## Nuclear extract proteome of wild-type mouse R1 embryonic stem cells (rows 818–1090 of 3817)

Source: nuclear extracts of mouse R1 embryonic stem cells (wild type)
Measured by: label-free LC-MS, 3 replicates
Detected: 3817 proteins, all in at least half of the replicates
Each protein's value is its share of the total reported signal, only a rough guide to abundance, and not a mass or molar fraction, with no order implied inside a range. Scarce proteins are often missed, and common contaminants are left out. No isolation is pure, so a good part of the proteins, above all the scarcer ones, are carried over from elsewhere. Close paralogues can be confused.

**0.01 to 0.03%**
Acaa2 3-ketoacyl-CoA thiolase, mitochondrial
Aco2 Aconitate hydratase, mitochondrial
Adar Double-stranded RNA-specific adenosine deaminase
Afg3l2 Mitochondrial inner membrane m-AAA protease component AFG3L2
Aldh2 Aldehyde dehydrogenase, mitochondrial
Anapc1 Anaphase-promoting complex subunit 1
Anapc7 Anaphase-promoting complex subunit 7
Ap2m1 AP-2 complex subunit mu
Arglu1 Arginine and glutamate-rich protein 1
Atm Serine-protein kinase ATM
Atp5me ATP synthase F(0) complex subunit e, mitochondrial
Atp5pf ATP synthase peripheral stalk subunit F6, mitochondrial
Aurkb Aurora kinase B
Bacc1 BPTF-associated chromatin complex component 1
Bard1 BRCA1-associated RING domain protein 1
Baz1a Bromodomain adjacent to zinc finger domain protein 1A
Bend3 BEN domain-containing protein 3
Bicral BRD4-interacting chromatin-remodeling complex-associated protein-like
Brix1 Ribosome biogenesis protein BRX1 homolog
Bsg Basigin
Bzw1 eIF5-mimic protein 2
C1qbp Complement component 1 Q subcomponent-binding protein, mitochondrial
Cacybp Calcyclin-binding protein
Caprin1 Caprin-1
Ccnk Cyclin-K
Cd2bp2 CD2 antigen cytoplasmic tail-binding protein 2
Cdc16 Cell division cycle protein 16 homolog
Cdc27 Cell division cycle protein 27 homolog
Cdca2 Cell division cycle-associated protein 2
Cdh1 Cadherin-1
Cdk2 Cyclin-dependent kinase 2
Cdk2ap1 Cyclin-dependent kinase 2-associated protein 1
Cdk9 Cyclin-dependent kinase 9
Cecr2 Chromatin remodeling regulator CECR2
Chaf1b Chromatin assembly factor 1 subunit B
Ckap4 Cytoskeleton-associated protein 4
Cmtr1 Cap-specific mRNA (nucleoside-2'-O-)-methyltransferase 1
Cnn3 Calponin-3
Cpsf4 Cleavage and polyadenylation specificity factor subunit 4
Crebbp Histone lysine acetyltransferase CREBBP
Cse1l Exportin-2
Csnk1a1 Casein kinase I isoform alpha
Csnk2a2 Casein kinase II subunit alpha'
Cul4b Cullin-4B
Cwc15 Spliceosome-associated protein CWC15 homolog
Cwc27 Spliceosome-associated protein CWC27 homolog
Cyc1 Cytochrome c1, heme protein, mitochondrial
Cyfip1 Cytoplasmic FMR1-interacting protein 1
Dcakd Dephospho-CoA kinase domain-containing protein
Ddost Dolichyl-diphosphooligosaccharide--protein glycosyltransferase 48 kDa subunit
Ddx24 ATP-dependent RNA helicase DDX24
Ddx50 ATP-dependent RNA helicase DDX50
Ddx54 ATP-dependent RNA helicase DDX54
Dhx37 DEAH (Asp-Glu-Ala-His) box polypeptide 37
Dimt1 Dimethyladenosine transferase
Dlgap5 Disks large-associated protein 5
Dnaja1 DnaJ homolog subfamily A member 1
Dnaja2 DnaJ homolog subfamily A member 2
Dnajc1 DnaJ homolog subfamily C member 1
Dnttip2 Deoxynucleotidyltransferase terminal-interacting protein 2
Dynll1 Dynein light chain 1, cytoplasmic
Ebna1bp2 Probable rRNA-processing protein EBP2
Eif2a Eukaryotic translation initiation factor 2A
Eif6 Eukaryotic translation initiation factor 6
Epop Elongin BC and Polycomb repressive complex 2-associated protein
Ercc3 General transcription and DNA repair factor IIH helicase/translocase subunit XPB
Esf1 ESF1 homolog
Fam98b Protein FAM98B
Fancd2 Fanconi anemia group D2 protein homolog
Fnbp4 Formin-binding protein 4
Foxk2 Forkhead box protein K2
Foxp4 Forkhead box protein P4
Fscn1 Fascin
Ftsj3 pre-rRNA 2'-O-ribose RNA methyltransferase FTSJ3
Fxr1 RNA-binding protein FXR1
G3bp2 Ras GTPase-activating protein-binding protein 2
Gabpa GA-binding protein alpha chain
Gdi2 Rab GDP dissociation inhibitor beta
Gldc Glycine dehydrogenase (decarboxylating), mitochondrial
Gpx4 Phospholipid hydroperoxide glutathione peroxidase GPX4
Grsf1 G-rich sequence factor 1
Gtf2f1 General transcription factor IIF subunit 1
Gtf3c3 General transcription factor IIIC, polypeptide 3
H1-4 Histone H1.4
H2az2/H2az1 Histone H2A.V
Hdgfl2 Hepatoma-derived growth factor-related protein 2
Hmgb3 High mobility group protein B3
Hmmr Hyaluronan mediated motility receptor
Hnrnph2 Heterogeneous nuclear ribonucleoprotein H2
Ilk Scaffold protein ILK
Ilkap Integrin-linked kinase-associated serine/threonine phosphatase 2C
Incenp Inner centromere protein
Ino80 Chromatin-remodeling ATPase INO80
Ints11 Integrator complex subunit 11
Ints8 Integrator complex subunit 8
Ipo7 Importin-7
Isy1 Pre-mRNA-splicing factor ISY1 homolog
Itga6 Integrin alpha-6
Itgb1 Integrin beta-1
Kdm6a Lysine-specific demethylase 6A
Kif20a Kinesin-like protein KIF20A
Klf5 Krueppel-like factor 5
Knop1 Lysine-rich nucleolar protein 1
Kpna4 Importin subunit alpha-3
Krr1 KRR1 small subunit processome component homolog
Ktn1 Kinectin 1
Lap3 Cytosol aminopeptidase
Larp7 La-related protein 7
Lbr Delta(14)-sterol reductase LBR
Ldha L-lactate dehydrogenase A chain
Leo1 RNA polymerase-associated protein LEO1
Letm1 Mitochondrial proton/calcium exchanger protein
Lmna Prelamin-A/C
Map1s Microtubule-associated protein 1S
Mcts1 Malignant T-cell-amplified sequence 1
Men1 Menin
Mocs3 Adenylyltransferase and sulfurtransferase MOCS3
Morc2a ATPase MORC2A
Mphosph10 U3 small nucleolar ribonucleoprotein protein MPP10
Mrps9 Small ribosomal subunit protein uS9m
Mrto4 mRNA turnover protein 4 homolog
Mybl2 Myb-related protein B
Myl6 Myosin light polypeptide 6
Nacc1 Nucleus accumbens-associated protein 1
Nbn Nibrin
Ncapd3 Condensin-2 complex subunit D3
Ncapg2 Condensin-2 complex subunit G2
Ncaph Condensin complex subunit 2
Ncbp3 Nuclear cap-binding protein subunit 3
Ndufs1 NADH-ubiquinone oxidoreductase 75 kDa subunit, mitochondrial
Nepro Nucleolus and neural progenitor protein
Nle1 Notchless protein homolog 1
Nme2 Nucleoside diphosphate kinase B
Noc2l Nucleolar complex protein 2 homolog
Noc4l CCAAT-binding factor domain-containing protein
Nsf Vesicle-fusing ATPase
Nup43 Nucleoporin Nup43
Nup58 Nucleoporin p58/p45
Orc2 Origin recognition complex subunit 2
Orc4 Origin recognition complex subunit 4
Paxip1 PAX-interacting protein 1
Pcf11 Pre-mRNA cleavage complex 2 protein Pcf11
Pdhb Pyruvate dehydrogenase E1 component subunit beta, mitochondrial
Pes1 Pescadillo homolog
Pfkp ATP-dependent 6-phosphofructokinase, platelet type
Pgam1 Phosphoglycerate mutase 1
Phc1 Polyhomeotic-like protein 1
Phf20 PHD finger protein 20
Phf6 PHD finger protein 6
Pias4 E3 SUMO-protein ligase PIAS4
Picalm Phosphatidylinositol-binding clathrin assembly protein
Pin4 Peptidyl-prolyl cis-trans isomerase NIMA-interacting 4
Plcb3 1-phosphatidylinositol 4,5-bisphosphate phosphodiesterase beta-3
Pnpt1 Polyribonucleotide nucleotidyltransferase 1, mitochondrial
Pogz Pogo transposable element with ZNF domain
Pole DNA polymerase epsilon catalytic subunit A
Polr1g DNA-directed RNA polymerase I subunit RPA34
Pou2f3 POU domain, class 2, transcription factor 3
Ppie Peptidyl-prolyl cis-trans isomerase E
Ppif Peptidyl-prolyl cis-trans isomerase F, mitochondrial
Ppil1 Peptidyl-prolyl cis-trans isomerase-like 1
Ppp1cb Serine/threonine-protein phosphatase PP1-beta catalytic subunit
Ppp1r12a Protein phosphatase 1 regulatory subunit 12A
Prpf38b Pre-mRNA-splicing factor 38B
Prr12 Proline-rich protein 12
Psrc1 Proline/serine-rich coiled-coil protein 1
Ptbp3 Polypyrimidine tract-binding protein 3
Pwp2 Periodic tryptophan protein 2 homolog
Pwwp3a PWWP domain-containing DNA repair factor 3A
Qser1 Glutamine and serine-rich protein 1
Rab1a Ras-related protein Rab-1A
Rad18 E3 ubiquitin-protein ligase RAD18
Ranbp1 Ran-specific GTPase-activating protein
Rbm22 Pre-mRNA-splicing factor RBM22
Rbm6 RNA binding motif protein 6
Rbm7 RNA-binding protein 7
Rcl1 RNA 3'-terminal phosphate cyclase-like protein
Rest RE1-silencing transcription factor
Rnf20 E3 ubiquitin-protein ligase BRE1A
Rnf40 E3 ubiquitin-protein ligase BRE1B
Rpl10/Rpl10l Large ribosomal subunit protein uL16
Rpl22 Large ribosomal subunit protein eL22
Rpl34 Large ribosomal subunit protein eL34
Rpl35a Large ribosomal subunit protein eL33
Rpl36 Large ribosomal subunit protein eL36
Rpl37a Large ribosomal subunit protein eL43
Rplp1 Large ribosomal subunit protein P1
Rprd2 Regulation of nuclear pre-mRNA domain-containing protein 2
Rps15 Small ribosomal subunit protein uS19
Rps17 Small ribosomal subunit protein eS17
Rps23 Small ribosomal subunit protein uS12
Rps27 Small ribosomal subunit protein eS27
Rps28 Small ribosomal subunit protein eS28
Rrp7a Ribosomal RNA-processing protein 7 homolog A
Rsrc2 Arginine/serine-rich coiled-coil protein 2
RTRAF RNA transcription, translation and transport factor protein
Sap30 Histone deacetylase complex subunit SAP30
Scaf11 SR-related CTD-associated factor 11
Scrib Protein scribble homolog
Sdhc Succinate dehydrogenase cytochrome b560 subunit, mitochondrial
Sec13 Protein SEC13 homolog
Sec22b Vesicle-trafficking protein SEC22b
Sec23b Protein transport protein Sec23B
Sec24c Sec24 related gene family, member C (S. cerevisiae)
Sec61b Protein transport protein Sec61 subunit beta
Septin1 Septin-1
Sf3b5 Splicing factor 3B subunit 5
Sfswap Splicing factor, suppressor of white-apricot homolog
Sgo2a Shugoshin 2A
Sh3bp1 SH3 domain-binding protein 1
Sinhcaf SIN3-HDAC complex-associated factor
Skp1 S-phase kinase-associated protein 1
Slc25a13 Electrogenic aspartate/glutamate antiporter SLC25A13, mitochondrial
Smad4 Mothers against decapentaplegic homolog 4
Smarcd2 SWI/SNF-related matrix-associated actin-dependent regulator of chromatin subfamily D member 2
Smc6 Structural maintenance of chromosomes protein 6
Smndc1 Survival of motor neuron-related-splicing factor 30
Sox2 SRY (sex determining region Y)-box 2
Spen Msx2-interacting protein
Srcap Snf2-related CREBBP activator protein
Srfbp1 Serum response factor-binding protein 1
Steep1 STING ER exit protein
Stip1 Stress-induced-phosphoprotein 1
Stoml2 Stomatin-like protein 2, mitochondrial
Strbp Spermatid perinuclear RNA-binding protein
Stt3a Dolichyl-diphosphooligosaccharide--protein glycosyltransferase subunit STT3A
Suds3 Sin3 histone deacetylase corepressor complex component SDS3
Taf4 TATA-box binding protein associated factor 4
Taf9/Taf9b Transcription initiation factor TFIID subunit 9
Tbl1x F-box-like/WD repeat-containing protein TBL1X
Tecr Very-long-chain enoyl-CoA reductase
Terf2ip Telomeric repeat-binding factor 2-interacting protein 1
Thoc6 THO complex subunit 6 homolog
Thoc7 THO complex subunit 7 homolog
Tia1 Cytotoxic granule associated RNA binding protein TIA1
Tmem209 Transmembrane protein 209
Tnpo1 Transportin-1
Tnpo3 Transportin-3
Tra2a Transformer-2 protein homolog alpha
Trir Telomerase RNA component interacting RNase
Ttf2 Transcription termination factor 2
Tuba1b Tubulin alpha-1B chain
Tufm Elongation factor Tu, mitochondrial
Txnl4a Thioredoxin-like protein 4A
Ube2n Ubiquitin-conjugating enzyme E2 N
Ubn2 Ubinuclein-2
Uchl5 Ubiquitin carboxyl-terminal hydrolase isozyme L5
Utf1 Undifferentiated embryonic cell transcription factor 1
Utp15 U3 small nucleolar RNA-associated protein 15 homolog
Utp18 U3 small nucleolar RNA-associated protein 18 homolog
Utp25 U3 small nucleolar RNA-associated protein 25 homolog
Utp6 U3 small nucleolar RNA-associated protein 6 homolog
Vdac2 Non-selective voltage-gated ion channel VDAC2
Wdhd1 WD repeat and HMG-box DNA-binding protein 1
Wdr76 WD repeat-containing protein 76
Wiz Widely-interspaced zinc finger motifs
Xpo4 Exportin-4
Xrcc5 X-ray repair cross-complementing protein 5
Xrcc6 X-ray repair cross-complementing protein 6
Ybx1 Y-box-binding protein 1
Yeats2 YEATS domain-containing protein 2
Yeats4 YEATS domain-containing protein 4
Ywhaq 14-3-3 protein theta
Zc3h4 Zinc finger CCCH domain-containing protein 4
Zc3hc1 Zinc finger C3HC-type protein 1
Zcchc8 Zinc finger CCHC domain-containing protein 8
Zfhx2 Zinc finger homeobox protein 2
Zfp217 Zinc finger protein 217
Zfp292 Zinc finger protein 292
Zmynd8 Zinc finger, MYND-type containing 8
Znf106 Zinc finger protein 106
Znf219 Zinc finger protein 219
Znf281 Zinc finger protein 281